CHLRE_16g660150v5 Small ribosomal subunit protein uS10 domain-containing protein, Chlamydomonas reinhardtii

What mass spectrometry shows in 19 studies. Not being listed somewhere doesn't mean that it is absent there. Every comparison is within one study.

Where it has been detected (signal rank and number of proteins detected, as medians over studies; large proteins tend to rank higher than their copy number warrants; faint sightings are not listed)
* cultured cells | #200 of 2300 (17 studies, middle half 130 to 300)

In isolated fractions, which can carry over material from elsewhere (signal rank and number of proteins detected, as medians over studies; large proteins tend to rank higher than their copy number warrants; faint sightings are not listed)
* cultured cells, thylakoids | #210 of 2200 (1 study)
* cultured cells, membranes | #430 of 1800 (1 study)